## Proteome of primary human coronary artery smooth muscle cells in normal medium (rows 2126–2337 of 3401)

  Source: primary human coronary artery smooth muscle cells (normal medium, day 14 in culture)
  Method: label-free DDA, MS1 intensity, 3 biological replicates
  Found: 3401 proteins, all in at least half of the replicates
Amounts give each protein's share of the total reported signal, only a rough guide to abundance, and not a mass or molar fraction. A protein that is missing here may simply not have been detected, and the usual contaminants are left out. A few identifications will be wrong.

JAM3 (Junctional adhesion molecule C): 11 ppm; LBH (Protein LBH): 11 ppm; STON1-GTF2A1L (STON1-GTF2A1L readthrough transcript): 11 ppm; PRPF31 (U4/U6 small nuclear ribonucleoprotein Prp31): 11 ppm; FUCA1 (Tissue alpha-L-fucosidase): 11 ppm; SNAPIN (SNARE-associated protein Snapin): 11 ppm; B3KQQ9 (cDNA PSEC0048 fis, clone NT2RP2000028, highly similar to Serine protease 23): 11 ppm; NTPCR (Cancer-related nucleoside-triphosphatase): 11 ppm; GRSF1 (G-rich sequence factor 1): 11 ppm.
MCRIP1 (HCG1818442, isoform CRA_a): 11 ppm; RABGAP1 (Rab GTPase-activating protein 1): 11 ppm; RPL32 (60S ribosomal protein L32): 11 ppm; VAC14 (Protein VAC14 homolog): 11 ppm; FAM82C (Family with sequence similarity 82, member C, isoform CRA_a): 11 ppm; SNRPE (Small nuclear ribonucleoprotein E): 11 ppm; MOB4 (MOB-like protein phocein): 11 ppm; SF3A2 (SF3A2 protein): 11 ppm; SART1 (U4/U6.U5 tri-snRNP-associated protein 1): 11 ppm.
EDC4 (Enhancer of mRNA-decapping protein 4): 11 ppm; FKBP15 (Peptidylprolyl isomerase): 11 ppm; RBPMS (HCG2043421, isoform CRA_c): 11 ppm; A8K2U2 (cDNA FLJ75392, highly similar to Homo sapiens hexokinase II (HKII) mRNA): 11 ppm; COMMD8 (COMM domain-containing protein 8): 11 ppm; CYLN2 (Cytoplasmic linker 2, isoform CRA_b): 11 ppm; PAXX (Protein PAXX): 11 ppm; AP1S1 (AP complex subunit sigma): 11 ppm; MSRB3 (Methionine-R-sulfoxide reductase B3): 11 ppm.
CUL2 (Cullin-2): 11 ppm; RBBP7 (RBBP7 protein): 11 ppm; IDI1 (Isopentenyl-diphosphate Delta-isomerase 1): 11 ppm; MELTF (Melanotransferrin): 11 ppm; CUL1 (Cullin 1): 11 ppm; EMC4 (ER membrane protein complex subunit 4): 11 ppm; JPT1 (Jupiter microtubule associated homolog 1): 11 ppm; DRG2 (Developmentally-regulated GTP-binding protein 2): 11 ppm; CYP51A1 (Lanosterol 14-alpha demethylase): 11 ppm.
PACSIN3 (Protein kinase C and casein kinase substrate in neurons protein 3): 11 ppm; B4DQP1 (cDNA FLJ58045, highly similar to NADH dehydrogenase (ubiquinone) 1 alpha subcomplex subunit 13): 11 ppm; PCDHGA4 (Protocadherin gamma-A4): 10 ppm; CPD (Carboxypeptidase D): 10 ppm; A0A140VKE7 (Testis tissue sperm-binding protein Li 64n): 10 ppm; MAN2A1 (Alpha-mannosidase 2): 10 ppm; SZRD1 (SUZ RNA-binding domain-containing): 10 ppm; PLA2G15 (Lysosomal phospholipase A and acyltransferase): 10 ppm; ACAP2 (Arf-GAP with coiled-coil, ANK repeat and PH domain-containing protein 2): 10 ppm.
NUP98 (Nuclear pore complex protein Nup98-Nup96): 10 ppm; CLPX (ClpX caseinolytic peptidase X homolog (E. coli), isoform CRA_a): 10 ppm; VPS16 (Vacuolar protein sorting-associated protein 16 homolog): 10 ppm; DDX46 (Probable ATP-dependent RNA helicase DDX46): 10 ppm; SPATS2L (SPATS2-like protein): 10 ppm; USP47 (Ubiquitin carboxyl-terminal hydrolase 47): 10 ppm; HECTD1 (E3 ubiquitin-protein ligase HECTD1): 10 ppm; DKFZp781N0678 (Inosine-5'-monophosphate dehydrogenase): 10 ppm; FAHD2A (Fumarylacetoacetate hydrolase domain containing 2A, isoform CRA_a): 10 ppm.
MYO9B (Unconventional myosin-IXb): 10 ppm; ALG2 (Alpha-1,3/1,6-mannosyltransferase ALG2): 10 ppm; SNRPGP15 (Putative small nuclear ribonucleoprotein G-like protein 15): 10 ppm; SH3PXD2B (SH3 and PX domain-containing protein 2B): 10 ppm; PGAM5 (Serine/threonine-protein phosphatase PGAM5, mitochondrial): 10 ppm; B4DRL5 (cDNA FLJ60834, highly similar to Engulfment and cell motility protein 2 (CED-12 homolog A)): 10 ppm; EIF1AY (Eukaryotic translation initiation factor 1A, Y-chromosomal): 10 ppm; AASDHPPT (L-aminoadipate-semialdehyde dehydrogenase-phosphopantetheinyl transferase): 10 ppm; MRPS23 (Small ribosomal subunit protein mS23): 10 ppm.
NID1 (Nidogen-1): 10 ppm; B2R6X2 (Beta-glucuronidase): 10 ppm; PTK2 (Focal adhesion kinase 1): 10 ppm; COASY (Bifunctional coenzyme A synthase): 10 ppm; CARM1 (Histone-arginine methyltransferase CARM1): 10 ppm; SORD (Sorbitol dehydrogenase): 10 ppm; CAST (Calpastatin, isoform CRA_a): 10 ppm; PURB (Transcriptional regulator protein Pur-beta): 10 ppm; UBQLN2 (Ubiquilin-2): 10 ppm.
MSRA (Mitochondrial peptide methionine sulfoxide reductase): 10 ppm; A1KY36 (Cell proliferation-inducing protein 41): 10 ppm; PYCR2 (Pyrroline-5-carboxylate reductase): 10 ppm; SPON1 (Spondin-1): 10 ppm; ACTBL2 (Beta-actin-like protein 2): 10 ppm; COMMD3 (COMM domain-containing protein 3): 10 ppm; GOSR2 (Golgi SNAP receptor complex member 2): 9.9 ppm; CIAPIN1 (Anamorsin): 9.9 ppm; UBE2R2 (Ubiquitin-conjugating enzyme E2 R2): 9.9 ppm.
PMPCA (Mitochondrial-processing peptidase subunit alpha): 9.9 ppm; SF3B5 (Splicing factor 3B subunit 5): 9.9 ppm; ILVBL (2-hydroxyacyl-CoA lyase 2): 9.9 ppm; A8K962 (cDNA FLJ77827, highly similar to Human upstream binding factor (hUBF)): 9.9 ppm; GCLC (Glutamate--cysteine ligase catalytic subunit): 9.9 ppm; AGA (N(4)-(beta-N-acetylglucosaminyl)-L-asparaginase): 9.9 ppm; PCNP (PEST proteolytic signal-containing nuclear protein): 9.8 ppm; GALNT1 (Polypeptide N-acetylgalactosaminyltransferase): 9.8 ppm; LTBP1 (Latent-transforming growth factor beta-binding protein 1): 9.8 ppm.
TRPV2 (Transient receptor potential cation channel subfamily V member 2): 9.8 ppm; WDR18 (WD repeat-containing protein 18): 9.8 ppm; A8K9T8 (cDNA FLJ76106, highly similar to Homo sapiens neurolysin (metallopeptidase M3 family) (NLN), mRNA): 9.7 ppm; EMILIN2 (EMILIN-2): 9.7 ppm; TM9SF4 (Transmembrane 9 superfamily member 4): 9.7 ppm; FAM177A1 (Protein FAM177A1): 9.7 ppm; C10orf70 (Chromosome 10 open reading frame 70, isoform CRA_b): 9.7 ppm; PPM1A (Protein phosphatase 1A (Formerly 2C), magnesium-dependent, alpha isoform, isoform CRA_a): 9.7 ppm; GREM1 (Gremlin-1): 9.6 ppm.
IGBP1 (Immunoglobulin-binding protein 1): 9.6 ppm; MAP7D1 (MAP7 domain-containing protein 1): 9.6 ppm; PIEZO1 (Piezo-type mechanosensitive ion channel component 1): 9.6 ppm; AEBP1 (Adipocyte enhancer-binding protein 1): 9.6 ppm; CD109 (CD109 antigen): 9.6 ppm; TBC1D17 (TBC1 domain family member 17): 9.6 ppm; TRA2A (Transformer-2 protein homolog alpha): 9.6 ppm; B7Z2Q0 (Actin filament-associated protein 1-like 2): 9.6 ppm; VPS18 (Vacuolar protein sorting protein 18, isoform CRA_d): 9.6 ppm.
PPCS (Phosphopantothenate--cysteine ligase): 9.6 ppm; FECH (Ferrochelatase, mitochondrial): 9.5 ppm; B3KNJ3 (cDNA FLJ14684 fis, clone NT2RP2004933, highly similar to Death-associated protein kinase 3): 9.5 ppm; GGT5 (Glutathione hydrolase 5 proenzyme): 9.5 ppm; Q7Z4X2 (Neuronal protein): 9.5 ppm; TBCE (Tubulin-specific chaperone E): 9.5 ppm; CD99L2 (CD99 antigen-like 2, isoform CRA_d): 9.5 ppm; PAM (Peptidyl-glycine alpha-amidating monooxygenase): 9.4 ppm; NAALAD2 (N-acetylated-alpha-linked acidic dipeptidase 2): 9.4 ppm.
CPZ (Carboxypeptidase Z): 9.4 ppm; B3KUJ0 (cDNA FLJ39996 fis, clone STOMA2002166, highly similar to Splicing factor 3B subunit 4): 9.4 ppm; COG3 (Conserved oligomeric Golgi complex subunit 3): 9.4 ppm; PNMA2 (Paraneoplastic antigen MA2): 9.4 ppm; RER1 (Protein RER1): 9.4 ppm; FHIP2A (FHF complex subunit HOOK interacting protein 2A): 9.4 ppm; OGT (UDP-N-acetylglucosamine--peptide N-acetylglucosaminyltransferase 110 kDa subunit): 9.4 ppm; DEPTOR (DEP domain-containing mTOR-interacting protein): 9.4 ppm; MRPS22 (Small ribosomal subunit protein mS22): 9.4 ppm.
LOXL4 (Lysyl oxidase homolog 4): 9.3 ppm; FAM3A (Family with sequence similarity 3, member A, isoform CRA_c): 9.3 ppm; SLC25A22 (Mitochondrial glutamate carrier 1): 9.3 ppm; SLC4A7 (Anion exchange protein): 9.3 ppm; DAK (Dihydroxyacetone kinase 2 homolog (Yeast), isoform CRA_a): 9.3 ppm; ALDH4A1 (Delta-1-pyrroline-5-carboxylate dehydrogenase, mitochondrial): 9.3 ppm; ATP1B1 (Sodium/potassium-transporting ATPase subunit beta-1): 9.3 ppm; MANBA (Beta-mannosidase): 9.3 ppm; PPP1R9B (Neurabin-2): 9.2 ppm.
SNF8 (Vacuolar-sorting protein SNF8): 9.2 ppm; CPSF7 (Cleavage and polyadenylation specificity factor subunit 7): 9.2 ppm; RELA (Transcription factor p65): 9.2 ppm; SEC24A (Protein transport protein Sec24A): 9.2 ppm; SRRM1 (Serine/arginine repetitive matrix 1 isoform 2): 9.2 ppm; BLOC1S2 (Biogenesis of lysosome-related organelles complex 1 subunit 2): 9.1 ppm; ITPR3 (Inositol 1,4,5-trisphosphate-gated calcium channel ITPR3): 9.1 ppm; B4DN80 (Peptidyl-prolyl cis-trans isomerase): 9.1 ppm; B2R791 (cDNA, FLJ93335, highly similar to Homo sapiens PRP3 pre-mRNA processing factor 3 homolog (yeast) (PRPF3), mRNA): 9.1 ppm.
NFU1 (NFU1 iron-sulfur cluster scaffold homolog, mitochondrial): 9.1 ppm; HEG1 (Protein HEG homolog 1): 9.1 ppm; LDLR (Low-density lipoprotein receptor): 9 ppm; METAP1 (Methionine aminopeptidase 1): 9 ppm; NMT2 (Glycylpeptide N-tetradecanoyltransferase): 9 ppm; Q71UA4 (Adenylosuccinate lyase): 9 ppm; NPEPL1 (Probable aminopeptidase NPEPL1): 9 ppm; CASK (Peripheral plasma membrane protein CASK): 9 ppm; MAPK14 (Mitogen-activated protein kinase): 8.9 ppm.
A8K3E7 (cDNA FLJ76257, highly similar to Homo sapiens DIP13 beta (DIP13B), mRNA): 8.9 ppm; HSPC142 (HSPC142 protein, isoform CRA_a): 8.9 ppm; E5KN59 (Peptidyl-prolyl cis-trans isomerase D): 8.9 ppm; RNF13 (E3 ubiquitin-protein ligase RNF13): 8.9 ppm; B4DPG9 (cDNA FLJ59630, highly similar to Growth hormone-inducible transmembrane protein): 8.9 ppm; B2RDK5 (cDNA, FLJ96655, highly similar to Homo sapiens stromal membrane-associated protein 1 (SMAP1), mRNA): 8.9 ppm; GPX7 (Glutathione peroxidase 7): 8.9 ppm; NIPSNAP3A (Protein NipSnap homolog 3A): 8.9 ppm; A0A140VJL0 (3-hydroxyisobutyryl-CoA hydrolase, mitochondrial): 8.8 ppm.
A8K9B9 (cDNA FLJ77391, highly similar to Homo sapiens EH-domain containing 4 (EHD4), mRNA): 8.8 ppm; KIF1BP (KIF1-binding protein): 8.8 ppm; LSM12 (Protein LSM12 homolog): 8.8 ppm; GALNS (Galactosamine (N-acetyl)-6-sulfatase): 8.8 ppm; TRMT10C (tRNA methyltransferase 10 homolog C): 8.7 ppm; HDHD2 (Haloacid dehalogenase-like hydrolase domain-containing protein 2): 8.7 ppm; RCC2 (Regulator of chromosome condensation 2, isoform CRA_a): 8.6 ppm; NDUFS5 (NADH dehydrogenase (Ubiquinone) Fe-S protein 5, 15kDa (NADH-coenzyme Q reductase)): 8.6 ppm; IFT25 (Intraflagellar transport protein 25 homolog): 8.6 ppm.
CPT2 (Carnitine O-palmitoyltransferase 2, mitochondrial): 8.6 ppm; SNX27 (Sorting nexin-27): 8.6 ppm; BRD4 (Bromodomain-containing protein 4): 8.6 ppm; EXOC6B (Exocyst complex component): 8.6 ppm; GNAI1 (Guanine nucleotide-binding protein G(i) subunit alpha-1): 8.5 ppm; TMEM126A (Transmembrane protein 126A): 8.5 ppm; RANBP3 (Ran-binding protein 3): 8.5 ppm; TBC1D15 (TBC1 domain family member 15): 8.5 ppm; NAXD (ATP-dependent (S)-NAD(P)H-hydrate dehydratase): 8.5 ppm.
ACAD9 (Complex I assembly factor ACAD9, mitochondrial): 8.5 ppm; RAP2B (Ras-related protein Rap-2b): 8.5 ppm; GIGYF2 (GRB10-interacting GYF protein 2): 8.5 ppm; TPMT (Thiopurine S-methyltransferase): 8.5 ppm; NDUFAB1 (Acyl carrier protein, mitochondrial): 8.5 ppm; VPS26B (Vacuolar protein sorting-associated protein 26B): 8.4 ppm; B4GALT1 (Beta-1,4-galactosyltransferase 1): 8.4 ppm; PTGFRN (PTGFRN protein): 8.4 ppm; DHCR24 (Delta(24)-sterol reductase): 8.4 ppm.
DUT (Deoxyuridine 5'-triphosphate nucleotidohydrolase, mitochondrial): 8.4 ppm; UQCRQ (Cytochrome b-c1 complex subunit 8): 8.3 ppm; DAP3 (Small ribosomal subunit protein mS29): 8.3 ppm; TOP1 (DNA topoisomerase 1): 8.3 ppm; GLT8D1 (Glycosyltransferase 8 domain containing 1, isoform CRA_a): 8.3 ppm; PRRC2C (Protein PRRC2C): 8.3 ppm; SRA1 (Steroid receptor RNA activator 1, isoform CRA_a): 8.3 ppm; A0A140VJI7 (Testicular tissue protein Li 61): 8.3 ppm; SEPHS1 (Selenide, water dikinase 1): 8.3 ppm.
GNL3 (Guanine nucleotide-binding protein-like 3): 8.3 ppm; ABI3BP (Target of Nesh-SH3): 8.3 ppm; SFRS4 (Splicing factor, arginine/serine-rich 4, isoform CRA_b): 8.3 ppm; PHLDB2 (Pleckstrin homology-like domain family B member 2): 8.3 ppm; KIAA1609 (KIAA1609 protein, isoform CRA_a): 8.3 ppm; EPS8L2 (Epidermal growth factor receptor kinase substrate 8-like protein 2): 8.2 ppm; EIF2B2 (Translation initiation factor eIF2B subunit beta): 8.2 ppm; PPP1R14B (Protein phosphatase 1, regulatory (Inhibitor) subunit 14B, isoform CRA_a): 8.2 ppm; TIMM50 (Translocase of inner mitochondrial membrane 50 homolog (Yeast), isoform CRA_b): 8.2 ppm.
RBM25 (RNA-binding protein 25): 8.2 ppm; ERI3 (ERI1 exoribonuclease 3): 8.2 ppm; HOMER3 (Homer protein homolog 3): 8.2 ppm; IFIT1 (Antiviral innate immune response effector IFIT1): 8.2 ppm; OXR1 (Oxidation resistance protein 1): 8.2 ppm.